## Proteome of formatotrophic Escherichia coli K4e producing mevalonate [1-223 of 1338]

K4e is an Escherichia coli strain engineered to take all of its carbon and energy from formate. It assimilates formate through the reductive glycine pathway and gets energy from an NAD-dependent formate dehydrogenase from Pseudomonas. Here it carries a plasmid encoding a mevalonate pathway and was sampled while producing mevalonate from formate after induction with 0.5 mM IPTG.

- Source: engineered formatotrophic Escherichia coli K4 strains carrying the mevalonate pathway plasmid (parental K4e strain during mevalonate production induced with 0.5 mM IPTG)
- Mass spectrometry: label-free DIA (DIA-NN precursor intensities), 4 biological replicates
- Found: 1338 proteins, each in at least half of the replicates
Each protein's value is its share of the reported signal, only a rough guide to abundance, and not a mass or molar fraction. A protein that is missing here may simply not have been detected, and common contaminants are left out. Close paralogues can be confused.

gene,accession,protein_name,abundance (%)
atoB,LGDGQVYDVILR,Acetyl-CoA acetyltransferase,7
tufA,MVVTLIHPIAMDDGLR,Elongation factor Tu 1,4.4
lacZ,LPSEFDLSAFLR,Beta-galactosidase,3.7
ERG13,ANPQLFPEVDAELATR,Hydroxymethylglutaryl-CoA synthase,3.3
gadB,LKDGEDPGYTLYDLSER,Glutamate decarboxylase beta,2.9
ompA,RVEIEVK,Outer membrane protein A,2.7
dps,TALIDHLDTMAER,DNA protection during starvation protein,1.6
gcvP,FFVASDVHPQTLDVVR,Glycine dehydrogenase (decarboxylating),1.5
Daci_0287,GIMNGIDPVIVATGNDWR,3-hydroxy-3-methylglutaryl coenzyme A reductase,1.4
dnaK,VALQDAGLSVSDIDDVILVGGQTR,Chaperone protein DnaK,1.3
gcvT,VPEGIGETAIVQIR,Aminomethyltransferase,1.3
gatZ,IQSGELSAIPHQLIMDK,"D-tagatose-1,6-bisphosphate aldolase subunit GatZ",1.2
pflB,VDDLAVDLVER,Formate acetyltransferase 1,1.1
gatY,SVMIDASHLPFAQNISR,"D-tagatose-1,6-bisphosphate aldolase subunit GatY",1.1
clpB,VFVAEPSVEDTIAILR,Chaperone protein ClpB,1
groL,DTTTIIDGVGEEAAIQGR,60 kDa chaperonin,1
gapA,VPTPNVSVVDLTVR,Glyceraldehyde-3-phosphate dehydrogenase A,0.97
eno,AVAAVNGPIAQALIGK,Enolase,0.77
adhE,AVTNVAELNALVER,Aldehyde-alcohol dehydrogenase,0.76
fusA,IATDPFVGNLTFFR,Elongation factor G,0.71
mdh,FGLSLVR,Malate dehydrogenase,0.71
dppA,ELNADDVVFSFDR,Periplasmic dipeptide transport protein,0.69
ompC,INLLDDNQFTR,Outer membrane protein C,0.68
sdaA,GMNTEGVLPGPLR,L-serine dehydratase 1,0.66
aldA,GDAWIDVVNPATEAVISR,Lactaldehyde dehydrogenase,0.59
pykF,GDLGVEIPVEEVIFAQK,Pyruvate kinase I,0.54
purA,TGWLDTVAVR,Adenylosuccinate synthetase,0.49
icd,GPLTTPVGGGIR,Isocitrate dehydrogenase,0.48
gpmA,VIPYWNETILPR,"2,3-bisphosphoglycerate-dependent phosphoglycerate mutase",0.48
pgk,VLPAVAMLEER,Phosphoglycerate kinase,0.44
uspA,HILIAVDLSPESK,Universal stress protein A,0.43
katE,GPTLLEDFILR,Catalase HPII,0.43
talA,ACAEAGVFLISPFVGR,Transaldolase A,0.42
rpoC,LLDLAAPDIIVR,DNA-directed RNA polymerase subunit beta',0.4
glyA,AMVEVFLER,Serine hydroxymethyltransferase,0.39
aceE,LVPIIADEAR,Pyruvate dehydrogenase E1 component,0.38
sucC,ELYLGAVVDR,Succinyl-CoA ligase,0.38
rpoB,IETLFTNDLDHGPYISETLR,DNA-directed RNA polymerase subunit beta,0.37
tig,VVVGLLLGEVIR,Trigger factor,0.36
tsf,IGENINIR,Elongation factor Ts,0.35
ahpC,YAMIGDPTGALTR,Alkyl hydroperoxide reductase subunit C,0.33
cysK,LTLTMPETMSIER,Cysteine synthase A,0.33
atpA,ILEVPVGR,ATP synthase subunit alpha,0.32
groS,VGDIVIFNDGYGVK,10 kDa chaperonin,0.31
rplE,EQIIFPEIDYDKVDR,50S ribosomal protein L5,0.31
atpD,TVNMMELIR,ATP synthase subunit beta,0.3
ompX,SVDVGTWIAGVGYR,Outer membrane protein X,0.3
htpG,VFIMDDAEQFMPNYLR,Chaperone protein HtpG,0.3
acnB,ALSHTLLMFDNFYDVEEK,Aconitate hydratase 2,0.29
metE,LPSDWLLSAGLINGR,5-methyltetrahydropteroyltriglutamate--homocysteine methyltransferase,0.28
ulaD,DAQAAGVAWGEADITAIKR,3-keto-L-gulonate-6-phosphate decarboxylase UlaD,0.28
acnA,VLLENLLR,Aconitate hydratase 1,0.28
IDHYPGGQTLPTPK,IDHYPGGQTLPTPK,Formate dehydrogenase,0.28
gltA,HIPEFVR,Citrate synthase,0.28
rplB,AGDQIQSGVDAAIKPGNTLPMR,50S ribosomal protein L2,0.27
LAPFDVHLHYTDR,LAPFDVHLHYTDR,Formate dehydrogenase,0.27
rpsA,GATVELADGVEGYLR,30S ribosomal protein S1,0.27
fabB,FQVFGADAMR,3-oxoacyl-[acyl-carrier-protein] synthase 1,0.27
YLESNGHTLVVTSDKDGPDSVFER,YLESNGHTLVVTSDKDGPDSVFER,Formate dehydrogenase,0.27
poxB,IWGVTGDSLNGLSDSLNR,Pyruvate dehydrogenase [ubiquinone],0.26
ELNLTWHATR,ELNLTWHATR,Formate dehydrogenase,0.26
rpoA,VTLEPLER,DNA-directed RNA polymerase subunit alpha,0.26
bfr,ILFLEGLPNLQDLGK,Bacterioferritin,0.26
rplI,LFGSIGTR,50S ribosomal protein L9,0.26
yahK,QPLEPMDITR,Aldehyde reductase YahK,0.25
PIRDEYLIVQGGALAGTGAHSYSK,PIRDEYLIVQGGALAGTGAHSYSK,Formate dehydrogenase,0.25
sucD,SLADIGEALK,Succinyl-CoA ligase,0.25
glyS,FLAVPAEALVYTMK,Glycine--tRNA ligase beta subunit,0.25
ppsA,HVFASLFNDR,Phosphoenolpyruvate synthase,0.25
lpdA,VINQLTGGLAGMAK,Dihydrolipoyl dehydrogenase,0.24
livJ,GYQLILR,Leu/Ile/Val-binding protein,0.24
rpsD,LSDYGVQLR,30S ribosomal protein S4,0.23
ilvC,LIQFGWETITEALK,Ketol-acid reductoisomerase,0.23
ygaU,IYPGQVLR,Uncharacterized protein YgaU,0.23
fbaB,VMIDNNRPPAVLR,Fructose-bisphosphate aldolase class 1,0.23
aceB,VFMADFEDSLAPDWNK,Malate synthase A,0.23
rplA,VVGQLGQVLGPR,50S ribosomal protein L1,0.23
pckA,GVLTNLGAVAVDTGIFTGR,Phosphoenolpyruvate carboxykinase,0.22
oppA,AIDDHTLEVTLSEPVPYFYK,Periplasmic oligopeptide-binding protein,0.22
pntA,EVDIIVTTALIPGKPAPK,NAD(P) transhydrogenase subunit alpha,0.21
osmC,SEVAVPGIDASTFDGIIQK,Peroxiredoxin OsmC,0.21
rplF,APVVVPAGVDVK,50S ribosomal protein L6,0.21
katG,ADLVFGSNSVLR,Catalase-peroxidase,0.21
ppc,LPVEFVPVR,Phosphoenolpyruvate carboxylase,0.21
crr,LSGSVTVGETPVIR,Glucose-specific phosphotransferase enzyme IIA component,0.21
lacI,ALADSLMQLAR,Lactose operon repressor,0.2
gcvH,SNVPAELK,Glycine cleavage system H protein,0.2
pnp,IPGSFFR,Polyribonucleotide nucleotidyltransferase,0.2
sdhA,TGPEAILELEHMGLPFSR,Succinate dehydrogenase flavoprotein subunit,0.2
secA,QLLEYDDVANDQRR,Protein translocase subunit SecA,0.2
rplJ,LATLPTYEEAIAR,50S ribosomal protein L10,0.2
sodA,EFWNVVNWDEAAAR,Superoxide dismutase,0.2
sucA,FLSELTAAEGLER,2-oxoglutarate dehydrogenase E1 component,0.19
leuA,SQQVIIFDTTLR,2-isopropylmalate synthase,0.19
hslU,ILDVLIPPAK,ATP-dependent protease ATPase subunit HslU,0.19
aldB,ALVQESIYER,Aldehyde dehydrogenase B,0.19
rpsE,AYGSTNPINVVR,30S ribosomal protein S5,0.18
maeB,ALISNPTVIGAIMVQR,NADP-dependent malic enzyme,0.18
fbaA,LLPWIDGLLDAGEK,Fructose-bisphosphate aldolase class 2,0.18
rpsC,LVADSITSQLER,30S ribosomal protein S3,0.18
acpP,IIGEQLGVK,Acyl carrier protein,0.18
ptsI,VLGFITDAGGR,Phosphoenolpyruvate-protein phosphotransferase,0.18
sucB,ESAPAAAAPAAQPALAAR,Dihydrolipoyllysine-residue succinyltransferase component of 2-oxoglutarate dehydrogenase complex,0.18
rpsB,AVTLYLGAVAATVR,30S ribosomal protein S2,0.17
ppa,SLLNVPAGK,Inorganic pyrophosphatase,0.17
adhP,VVAVGLPPESMSLDIPR,"Alcohol dehydrogenase, propanol-preferring",0.17
hns,LEVVVNER,DNA-binding protein H-NS,0.16
aceF,AVAAALEQMPR,Dihydrolipoyllysine-residue acetyltransferase component of pyruvate dehydrogenase complex,0.16
hdeB,AMTPVAWWMLHEETVYK,Acid stress chaperone HdeB,0.16
slp,SFVAVHNQPGLYVGQQAR,Outer membrane protein slp,0.16
guaB,LNIPMLSAAMDTVTEAR,Inosine-5'-monophosphate dehydrogenase,0.16
rpsG,STAESIVYSALETLAQR,30S ribosomal protein S7,0.16
grpE,FINELLPVIDSLDR,Protein GrpE,0.16
fabI,FDGFVHSIGFAPGDQLDGDYVNAVTR,Enoyl-[acyl-carrier-protein] reductase,0.15
aspS,FLNAEIIEDILDR,Aspartate--tRNA ligase,0.15
rpsJ,LVDIVEPTEK,30S ribosomal protein S10,0.15
metQ,IVELEAPQLPR,D-methionine-binding lipoprotein MetQ,0.15
rplQ,LFNELGPR,50S ribosomal protein L17,0.15
GGWNIADCVSHAYDLEAMHVGTVAAGR,GGWNIADCVSHAYDLEAMHVGTVAAGR,Formate dehydrogenase,0.14
iscS,LPIDLSQLK,Cysteine desulfurase IscS,0.14
pgi,VFEGNRPTNSILLR,Glucose-6-phosphate isomerase,0.14
tpiA,DIGAQYIIIGHSER,Triosephosphate isomerase,0.14
bamA,ALFATGNFEDVR,Outer membrane protein assembly factor BamA,0.14
talB,LTIAPALLK,Transaldolase B,0.14
tktB,HNGPTALILSR,Transketolase 2,0.14
ompF,YDANNIYLAANYGETR,Outer membrane protein F,0.14
rplO,VILAGEVTTPVTVR,50S ribosomal protein L15,0.14
gnd,AAVLPANLIQAQR,"6-phosphogluconate dehydrogenase, decarboxylating",0.14
pta,RPDLMIDGPLQYDAAVMADVAK,Phosphate acetyltransferase,0.14
arcA,EQANVALMFLTGR,Aerobic respiration control protein ArcA,0.14
ulaF,HGPNAYYGQK,L-ribulose-5-phosphate 4-epimerase UlaF,0.13
gatA,GVVHDTWPQALIAR,Galactitol-specific phosphotransferase enzyme IIA component,0.13
ompT,MPYIGLTGSYR,Protease 7,0.13
rpsF,AHYVLMNVEAPQEVIDELETTFR,30S ribosomal protein S6,0.13
prs,VVADFLSSVGVDR,Ribose-phosphate pyrophosphokinase,0.13
rplY,MFTINAEVR,50S ribosomal protein L25,0.13
gadC,ANTGVTLEPINSQNAPK,Probable glutamate/gamma-aminobutyrate antiporter,0.13
ihfA,TGEDIPITAR,Integration host factor subunit alpha,0.13
infB,QQIIGLAEVR,Translation initiation factor IF-2,0.12
fabG,GITVNVVAPGFIETDMTR,3-oxoacyl-[acyl-carrier-protein] reductase FabG,0.12
aspC,NYLGIDGIPEFGR,Aspartate aminotransferase,0.12
serC,AELLYGVIDNSDFYR,Phosphoserine aminotransferase,0.12
hupA,TQLIDVIAEK,DNA-binding protein HU-alpha,0.12
ileS,GVQWIPDWGQAR,Isoleucine--tRNA ligase,0.12
tktA,QVMVYTHDSIGLGEDGPTHQPVEQVASLR,Transketolase 1,0.12
cspC,GFGFITPADGSK,Cold shock-like protein CspC,0.12
crp,VGNLAFLDVTGR,cAMP-activated global transcriptional regulator CRP,0.12
prlC,LVAVVPSPSWGR,Oligopeptidase A,0.12
ftsH,ALGVTFFLPEGDAISASR,ATP-dependent zinc metalloprotease FtsH,0.12
rplC,VTVQSLDVVR,50S ribosomal protein L3,0.12
rne,APAPEYVPEAPR,Ribonuclease E,0.12
asnS,VSTLDLENLPR,Asparagine--tRNA ligase,0.12
pykA,GLPADVVPGDILLLDDGR,Pyruvate kinase II,0.12
ydgA,EAPQTLAQEVDR,Protein YdgA,0.12
ilvB,IVTGIPGGSILPVYDALSQSTQIR,Acetolactate synthase isozyme 1 large subunit,0.12
hldD,QILPEANSQIVGFR,ADP-L-glycero-D-manno-heptose-6-epimerase,0.11
rplM,QATFEEMIAR,50S ribosomal protein L13,0.11
wrbA,QPSQEELSIAR,NAD(P)H dehydrogenase (quinone),0.11
rplD,DATGIDPVSLIAFDK,50S ribosomal protein L4,0.11
rpsH,SMQDPIADMLTR,30S ribosomal protein S8,0.11
serS,MLDPNLLR,Serine--tRNA ligase,0.11
alaS,LLVSELSGVEPK,Alanine--tRNA ligase,0.11
guaA,IGLELGLPYDMLYR,GMP synthase [glutamine-hydrolyzing],0.11
gatD,SVVNDTDGIVR,Galactitol-1-phosphate 5-dehydrogenase,0.11
thrS,PVITLPDGSQR,Threonine--tRNA ligase,0.11
cbpA,IPAGVGNGQR,Curved DNA-binding protein,0.11
rho,VLDLASPIGR,Transcription termination factor Rho,0.11
pepB,AVDLISNVAGDR,Peptidase B,0.11
leuS,ITVPVDATEEQVR,Leucine--tRNA ligase,0.11
rpsM,ISELSEGQIDTLRDEVAK,30S ribosomal protein S13,0.11
ridA,AIVEAAGLK,Enamine/imine deaminase,0.11
tpx,SQTVHFQGNPVTVANSIPQAGSK,Thiol peroxidase,0.11
hupB,ALDAIIASVTESLK,DNA-binding protein HU-beta,0.1
leuB,ANVLQSSILWR,3-isopropylmalate dehydrogenase,0.1
rplL,ALEEAGAEVEVK,50S ribosomal protein L7/L12,0.1
proS,LPQVASPLTFATEEEIR,Proline--tRNA ligase,0.1
sspA,SVMTLFSGPTDIYSHQVR,Stringent starvation protein A,0.1
yeaG,LLMAIGEPVMVDTAQEPR,Uncharacterized protein YeaG,0.1
osmE,AQVAQIAGKPSSEVSMIHAR,Osmotically-inducible lipoprotein E,0.1
fabA,LIMGLADGEVLVDGR,3-hydroxydecanoyl-[acyl-carrier-protein] dehydratase,0.1
nusA,VQAVSTELGGER,Transcription termination/antitermination protein NusA,0.1
metG,TFTDAAEVIGEAWESR,Methionine--tRNA ligase,0.1
rplU,IGVPFVDGGVIK,50S ribosomal protein L21,0.1
adk,IILLGAPGAGK,Adenylate kinase,0.099
NYLPSHEWAR,NYLPSHEWAR,Formate dehydrogenase,0.098
tolC,NNLDNAVEQLR,Outer membrane protein TolC,0.097
leuC,VAPGVQALVVPGSGPVK,3-isopropylmalate dehydratase large subunit,0.097
rplK,GLPIPVVITVYADR,50S ribosomal protein L11,0.096
deoB,ATGLDALFDATIK,Phosphopentomutase,0.095
pepN,TVVTAVSQAVR,Aminopeptidase N,0.095
grxB,LIVKPNAVNGELSEDDIQLFPLLR,Glutaredoxin-2,0.094
qorA,AIGINFIDTYIR,Quinone oxidoreductase 1,0.094
pepD,LIDFNGGTLR,Cytosol non-specific dipeptidase,0.094
ydfG,LQELKDELGDNLYIAQLDVR,NADP-dependent 3-hydroxy acid dehydrogenase YdfG,0.093
rplV,LVADLIR,50S ribosomal protein L22,0.093
acs,LVITSDEGVR,Acetyl-coenzyme A synthetase,0.092
purC,QSLGGLIEAYEAVAR,Phosphoribosylaminoimidazole-succinocarboxamide synthase,0.092
mreB,GMVLTGGGALLR,Rod shape-determining protein MreB,0.091
glnH,LVVATDTAFVPFEFK,Glutamine-binding periplasmic protein,0.091
ygfZ,VLLGVAGFQAR,tRNA-modifying protein YgfZ,0.09
osmY,LLADDIVPSR,Osmotically-inducible protein Y,0.09
asd,MKDDAIIILDPVNQDVITDGLNNGIR,Aspartate-semialdehyde dehydrogenase,0.09
glnS,IDMASPFIVMR,Glutamine--tRNA ligase,0.089
rpsI,ALMEYDESLR,30S ribosomal protein S9,0.089
ahpF,VVGLEYR,Alkyl hydroperoxide reductase subunit F,0.089
gadA,AISTIAESK,Glutamate decarboxylase alpha,0.088
pntB,SPIAGMPVLEVWK,NAD(P) transhydrogenase subunit beta,0.088
fkpA,LDGVIPGWTEGLK,FKBP-type peptidyl-prolyl cis-trans isomerase FkpA,0.087
fliY,VGVGLGTNYEEWLR,Cystine-binding periplasmic protein,0.087
nadE,EAGIELSDFVR,NH(3)-dependent NAD(+) synthetase,0.086
gdhA,FCQALMTELYR,NADP-specific glutamate dehydrogenase,0.086
ynhG,LPPVVPAGPNNPLGR,"Probable L,D-transpeptidase YnhG",0.085
frr,VPLPPLTEER,Ribosome-recycling factor,0.085
lysS,YLDLISNDESR,Lysine--tRNA ligase,0.084
moaB,IAILTVSNR,Molybdenum cofactor biosynthesis protein B,0.083
ybeZ,TYLAVAAAVDALER,PhoH-like protein,0.083
deoD,IALESVLLGDKE,Purine nucleoside phosphorylase DeoD-type,0.083
lrp,LLGETLLR,Leucine-responsive regulatory protein,0.082
glcB,VTVETTGIDSEITSQAGPQLVVPAMNAR,Malate synthase G,0.082
rplS,LQAFEGVVIAIR,50S ribosomal protein L19,0.081
cysP,TNILAEFPVAWVDK,Thiosulfate-binding protein,0.08
rpsS,QHVPVFVTDEMVGHK,30S ribosomal protein S19,0.08
panC,MLIIETLPLLR,Pantothenate synthetase,0.08

The induced mevalonate enzymes rank among the most abundant proteins: AtoB, yeast HMG-CoA synthase (ERG13) and a bacterial HMG-CoA reductase. The glycine cleavage proteins GcvP and GcvT are also high, as expected when this system runs in reverse to fix formate-derived carbon. Values are shares of the total measured protein signal, not absolute amounts.